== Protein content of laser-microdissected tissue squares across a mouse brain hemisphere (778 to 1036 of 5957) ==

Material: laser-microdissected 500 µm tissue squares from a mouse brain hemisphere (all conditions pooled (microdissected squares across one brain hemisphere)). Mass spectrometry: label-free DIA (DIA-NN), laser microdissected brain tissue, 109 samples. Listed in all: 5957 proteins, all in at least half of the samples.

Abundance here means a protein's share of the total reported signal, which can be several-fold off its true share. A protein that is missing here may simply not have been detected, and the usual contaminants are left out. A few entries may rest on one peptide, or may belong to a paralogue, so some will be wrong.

• Ap1m1 [P35585]	0.024%
• Hras [Q61411]	0.024%
• Map4 [P27546]	0.024%
• Acad9 [Q8JZN5]	0.024%
• Cryab [P23927]	0.024%, found in 102 of 109
• Rad23b [P54728]	0.024%
• Mcts1 [Q9DB27]	0.024%
• Kif2a [P28740]	0.024%
• Echdc1 [Q9D9V3]	0.024%
• Hspa4l [P48722]	0.024%
• Mtnd4 [P03911]	0.024%
• Ctbp1 [O88712]	0.024%
• Clu [Q06890]	0.024%
• Cct6a [P80317]	0.024%
• Cox6a1 [P43024]	0.024%
• Pals2 [Q9JLB0]	0.024%, found in 108 of 109
• Wars1 [P32921]	0.024%
• Rpsa [P14206]	0.023%
• Arl3 [Q9WUL7]	0.023%
• Anp32a [O35381]	0.023%
• Rpl18a [P62717]	0.023%
• Fam162a [Q9D6U8]	0.023%
• Abr [Q5SSL4]	0.023%
• Kif21a [Q9QXL2]	0.023%
• G6pdx [Q00612]	0.023%
• Serbp1 [Q9CY58]	0.023%
• Gars1 [Q9CZD3]	0.023%
• Rps2 [P25444]	0.023%
• Khsrp [Q3U0V1]	0.023%
• Pcbp1 [P60335]	0.023%
• Mtnd1 [P03888]	0.023%
• Rack1 [P68040]	0.023%
• Naxe [Q8K4Z3]	0.023%
• Psmc4 [P54775]	0.023%
• Rab18 [P35293]	0.023%
• Rab33b [O35963]	0.023%, found in 95 of 109
• Wdr47 [Q8CGF6]	0.023%
• Lgalsl [Q8VED9]	0.023%
• Suclg1 [Q9WUM5]	0.023%
• Erp29 [P57759]	0.023%
• Mtfr1l [Q9CWE0]	0.023%
• Cdh2 [P15116]	0.023%
• Ube2l3 [P68037]	0.023%
• Abhd12 [Q99LR1]	0.023%
• Ap1g1 [P22892]	0.023%
• Sf3a1 [Q8K4Z5]	0.022%, found in 94 of 109
• Rhot1 [Q8BG51]	0.022%
• Cyb5r3 [Q9DCN2]	0.022%
• Gstz1 [Q9WVL0]	0.022%
• App [P12023]	0.022%, found in 108 of 109
• Enpp6 [Q8BGN3]	0.022%
• Madd [Q80U28]	0.022%
• Pgrmc1 [O55022]	0.022%, found in 93 of 109
• Nap1l4 [Q78ZA7]	0.022%
• Ermn [Q5EBJ4]	0.022%
• Sec23a [Q01405]	0.022%
• Idh1 [O88844]	0.022%
• Impa1 [O55023]	0.022%
• Gss [P51855]	0.022%
• Pgm1 [Q9D0F9]	0.022%
• Sorbs2 [Q3UTJ2]	0.022%, found in 108 of 109
• Eif3a [P23116]	0.022%
• Nlgn3 [Q8BYM5]	0.022%
• Fmnl2 [A2APV2]	0.022%
• Pcyox1l [Q8C7K6]	0.022%
• Sh3glb2 [Q8R3V5]	0.022%
• Pcca [Q91ZA3]	0.022%
• Dync1i1 [O88485]	0.022%
• Drg2 [Q9QXB9]	0.021%
• Iars2 [Q8BIJ6]	0.021%
• Hk2 [O08528]	0.021%, found in 101 of 109
• Vps26b [Q8C0E2]	0.021%
• Cops4 [O88544]	0.021%
• Ndrg3 [Q9QYF9]	0.021%
• Atg3 [Q9CPX6]	0.021%
• Rpl12 [P35979]	0.021%
• Tmed10 [Q9D1D4]	0.021%
• Lrrc7 [Q80TE7]	0.021%
• Srm [Q64674]	0.021%
• Dnajc6 [Q80TZ3]	0.021%
• Ndufb9 [Q9CQJ8]	0.021%, found in 108 of 109
• Tmem126a [Q9D8Y1]	0.021%
• Cpne1 [Q8C166]	0.021%
• Copg1 [Q9QZE5]	0.021%
• Eif4a3 [Q91VC3]	0.021%
• Iqcf3 [A0A7P0A164]	0.021%, found in 100 of 109
• Alcam [Q61490]	0.021%, found in 108 of 109
• L1cam [P11627]	0.021%, found in 105 of 109
• Thop1 [Q8C1A5]	0.021%
• Lap3 [Q9CPY7]	0.021%
• Nfu1 [Q9QZ23]	0.021%
• Impact [O55091]	0.021%, found in 108 of 109
• Lrrc59 [Q922Q8]	0.021%
• Rpl15 [Q9CZM2]	0.021%
• Calr [P14211]	0.021%, found in 108 of 109
• Qdpr [Q8BVI4]	0.021%, found in 108 of 109
• Gmps [Q3THK7]	0.021%
• Ruvbl1 [P60122]	0.021%
• Capn2 [O08529]	0.02%
• Prdx4 [O08807]	0.02%, found in 85 of 109
• Trim28 [Q62318]	0.02%, found in 107 of 109
• Dbt [P53395]	0.02%
• Trim23 [Q8BGX0]	0.02%, found in 103 of 109
• Relch [Q148V7]	0.02%
• Ncs1 [Q8BNY6]	0.02%
• Necab2 [Q91ZP9]	0.02%
• Icam5 [Q60625]	0.02%, found in 98 of 109
• Aprt [P08030]	0.02%, found in 107 of 109
• Psma2 [P49722]	0.02%
• Fyn [P39688]	0.02%
• Glrx3 [Q9CQM9]	0.02%
• Ahsa1 [Q8BK64]	0.02%
• Gucy1b1 [O54865]	0.02%
• Scamp1 [Q8K021]	0.02%, found in 85 of 109
• Prpsap2 [Q8R574]	0.02%
• Xpnpep1 [Q6P1B1]	0.02%
• Acp1 [Q9D358]	0.02%, found in 106 of 109
• Lrp1 [Q91ZX7]	0.02%
• Acot13 [Q9CQR4]	0.02%
• Ak3 [Q9WTP7]	0.02%
• Fkbp2 [P45878]	0.02%
• Nedd4l [Q8CFI0]	0.02%
• Gria1 [P23818]	0.02%
• Rps8 [P62242]	0.02%, found in 108 of 109
• Pspc1 [Q8R326]	0.02%, found in 108 of 109
• Dync1li2 [Q6PDL0]	0.02%
• Copa [Q8CIE6]	0.02%
• Dmtn [Q9WV69]	0.02%
• Mon2 [Q80TL7]	0.02%
• Nap1l1 [P28656]	0.02%
• Rpl14 [Q9CR57]	0.02%, found in 108 of 109
• Cyfip1 [Q7TMB8]	0.02%
• Dhx9 [O70133]	0.02%
• Psmb3 [Q9R1P1]	0.02%
• Tom1 [O88746]	0.02%
• Grhpr [Q91Z53]	0.02%
• Abcd3 [P55096]	0.02%
• Gphn [Q8BUV3]	0.019%
• Ppib [P24369]	0.019%
• Hnrnpr [Q8VHM5]	0.019%
• Adss2 [P46664]	0.019%
• Sfxn1 [Q99JR1]	0.019%
• Padi2 [Q08642]	0.019%
• Nt5dc3 [Q3UHB1]	0.019%
• Sbf1 [Q6ZPE2]	0.019%
• Map2k4 [P47809]	0.019%
• Hacd3 [Q8K2C9]	0.019%
• Gdap1l1 [Q8VE33]	0.019%
• Rpl3 [P27659]	0.019%
• Ndufb3 [Q9CQZ6]	0.019%
• Rps3a [P97351]	0.019%
• Stim1 [P70302]	0.019%
• Myh9 [Q8VDD5]	0.019%
• Pfdn6 [Q03958]	0.019%, found in 108 of 109
• Rida [P52760]	0.019%
• Pgs1 [Q8BHF7]	0.019%
• Bsn [O88737]	0.019%
• Ndufa6 [Q9CQZ5]	0.019%, found in 106 of 109
• Fam98b [Q80VD1]	0.019%
• Sptb [P15508]	0.019%
• Oat [P29758]	0.019%
• Trpv2 [Q9WTR1]	0.019%
• Ube2d3/Ube2d2/Ube2d2b [P61079]	0.019%, found in 100 of 109
• Mapk9 [Q9WTU6]	0.019%
• Kpna3 [O35344]	0.019%
• Pclo [Q9QYX7]	0.019%
• RTRAF [Q9CQE8]	0.019%
• Sfxn5 [Q925N0]	0.019%
• Mtnd5 [P03921]	0.019%
• Lamb2 [Q61292]	0.019%
• Spr [Q64105]	0.019%
• Rims1 [Q99NE5]	0.019%
• Septin9 [Q80UG5]	0.019%
• Psip1 [Q99JF8]	0.019%
• Lmna [P48678]	0.019%, found in 108 of 109
• Clasp2 [Q8BRT1]	0.019%
• Akt1s1 [Q9D1F4]	0.019%
• Mthfd1 [Q922D8]	0.019%
• Ndufs4 [Q9CXZ1]	0.019%, found in 104 of 109
• Rap1gap [A2ALS5]	0.019%
• Vgf [Q0VGU4]	0.019%
• Fabp3 [P11404]	0.019%, found in 103 of 109
• Kif1a [P33173]	0.019%
• Gabbr1 [Q9WV18]	0.019%
• Ndufa2 [Q9CQ75]	0.019%, found in 98 of 109
• Ttyh1 [Q9D3A9]	0.019%, found in 108 of 109
• Ndufa8 [Q9DCJ5]	0.018%
• Hspa1b/Hspa1a [P17879]	0.018%
• Ppp2r5c [Q60996]	0.018%
• Eef1b [O70251]	0.018%, found in 108 of 109
• Eif5a [P63242]	0.018%, found in 104 of 109
• Rab31 [Q921E2]	0.018%
• Rps6 [P62754]	0.018%, found in 105 of 109
• Slc6a17 [Q8BJI1]	0.018%
• Pcyt2 [Q922E4]	0.018%
• Wasf1 [Q8R5H6]	0.018%
• Hsbp1 [Q9CQZ1]	0.018%
• Rpl24 [Q8BP67]	0.018%, found in 102 of 109
• Timm44 [O35857]	0.018%
• Ak5 [Q920P5]	0.018%
• Atad3a [Q925I1]	0.018%
• Mpp3 [Q6XE40]	0.018%
• St13 [Q99L47]	0.018%
• Dgke [Q9R1C6]	0.018%
• Eif3e [P60229]	0.018%
• H2ac21 [Q64522]	0.018%
• Ufm1 [P61961]	0.018%, found in 108 of 109
• Il1r1 [P13504]	0.018%, found in 108 of 109
• Grb2 [Q60631]	0.018%
• Pea15 [Q62048]	0.018%
• Dbnl [Q62418]	0.018%
• Rbbp7 [Q60973]	0.018%, found in 104 of 109
• Cnrip1 [Q5M8N0]	0.018%
• Myo6 [Q64331]	0.018%
• Usp9x [P70398]	0.018%
• Uqcrb [Q9D855]	0.018%
• Vps53 [Q8CCB4]	0.018%
• Grk2 [Q99MK8]	0.018%
• Gng13 [Q9JMF3]	0.018%, found in 99 of 109
• Gk [Q64516]	0.018%
• Bcat1 [P24288]	0.018%
• Agl [F8VPN4]	0.018%
• Cars1 [Q9ER72]	0.018%
• Cntnap2 [Q9CPW0]	0.018%
• Blvra [Q9CY64]	0.018%
• Sepsecs [Q6P6M7]	0.018%, found in 100 of 109
• Snx4 [Q91YJ2]	0.018%
• Lingo1 [Q9D1T0]	0.018%
• Elp3 [Q9CZX0]	0.018%
• Selenbp1 [P17563]	0.017%
• Cops3 [O88543]	0.017%
• Ergic1 [Q9DC16]	0.017%
• Psat1 [Q99K85]	0.017%
• Psma7 [Q9Z2U0]	0.017%
• Diras1 [Q91Z61]	0.017%, found in 108 of 109
• Bpnt1 [Q9Z0S1]	0.017%
• Cops2 [P61202]	0.017%
• Rps14 [P62264]	0.017%, found in 102 of 109
• Rab10 [P61027]	0.017%
• Arhgef2 [Q60875]	0.017%
• Srsf5 [O35326]	0.017%
• Cask [O70589]	0.017%
• Actr10 [Q9QZB7]	0.017%
• Atp6ap1 [Q9R1Q9]	0.017%
• Atp5f1d [Q9D3D9]	0.017%, found in 107 of 109
• Ppp1cc [P63087]	0.017%, found in 100 of 109
• Tbc1d24 [Q3UUG6]	0.017%
• Rtn4ip1 [Q924D0]	0.017%, found in 106 of 109
• Hibadh [Q99L13]	0.017%
• Pccb [Q99MN9]	0.017%
• Cpne4 [Q8BLR2]	0.017%
• Rars1 [Q9D0I9]	0.017%
• Tnik [P83510]	0.017%
• Nedd4 [P46935]	0.017%
• Pdia6 [Q922R8]	0.017%
• Pgp [Q8CHP8]	0.017%
• Psmd6 [Q99JI4]	0.017%
• Usp14 [Q9JMA1]	0.017%
• Shisa4 [Q8CA71]	0.017%, found in 105 of 109